Title: At1g28600 (GDSL esterase/lipase At1g28600), Arabidopsis thaliana

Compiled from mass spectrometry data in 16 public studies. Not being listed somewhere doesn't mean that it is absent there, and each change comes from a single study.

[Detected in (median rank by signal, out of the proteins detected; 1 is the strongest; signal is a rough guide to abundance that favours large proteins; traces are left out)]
  leaf epidermis | #1200 of 3700 (1 study)
  leaf epidermis (Arabidopsis thaliana with Fusarium graminearum) | #1500 of 3600 (1 study)
  whole plant | #2500 of 4600 (3 studies, 2200 to 2600)
  shoot | #2900 of 6100 (2 studies, 2200 to 3500)
  seedling | #4700 of 6800 (1 study)

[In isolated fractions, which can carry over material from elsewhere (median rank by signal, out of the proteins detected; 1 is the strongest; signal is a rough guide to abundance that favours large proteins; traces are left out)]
  leaf apoplast, apoplastic fluid (Arabidopsis thaliana with Albugo candida) | #150 of 2000 (1 study)
  leaf apoplast, apoplastic fluid | #170 of 1400 (2 studies, 120 to 220)
  leaf apoplast, apoplastic fluid (Arabidopsis thaliana with Albugo laibachii) | #210 of 2000 (1 study)
  rosette, apoplast | #230 of 780 (1 study)

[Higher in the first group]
  apoplastic cell wall-associated proteins extracted with CaCl2 from rosettes of Arabidopsis thaliana accession Col-0 | cold acclimation vs non-acclimated | 3-fold (n=4)
  apoplastic cell wall-associated proteins extracted with CaCl2 from rosettes of Arabidopsis thaliana accession N14 | cold acclimation vs non-acclimated | 2-fold (n=4)
  seedlings of Arabidopsis thaliana Col-0 | 150 mM NaCl for 2 days vs untreated, in Col-0 | 3.5-fold (n=3)
  shoots of 14-day-old Arabidopsis thaliana seedlings grown on MS Gelzan plates | proUBQ10::sfGFP-MfnG (OMY-producing) vs wild type | 3.1-fold (n=3)

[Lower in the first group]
  leaves of 28-day-old Arabidopsis thaliana plants | pNHP1 line vs wild type | 2.2-fold (n=3)
  leaves of 28-day-old Arabidopsis thaliana plants | pNHP2 line vs wild type | 2.3-fold (n=3)
  rosette leaves of 7-week-old Arabidopsis thaliana Col-0 plants grown in short days | gnat7 knockout vs wild type | 1.9-fold (n=4)
  15-day-old Arabidopsis thaliana Col-0 seedlings grown on MS agar with 1% sucrose | cycloheximide (24 h) vs no cycloheximide (24 h), wild type | 1.9-fold (n=5)

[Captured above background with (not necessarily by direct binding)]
  AtGRP7 RNA-bait pull-downs from nuclear protein extract of Arabidopsis thaliana seedlings vs empty-bead pull-downs from nuclear protein extract of Arabidopsis thaliana seedlings | AtGRP7 RNA bait pull-down vs empty beads | 2.8-fold (n=4)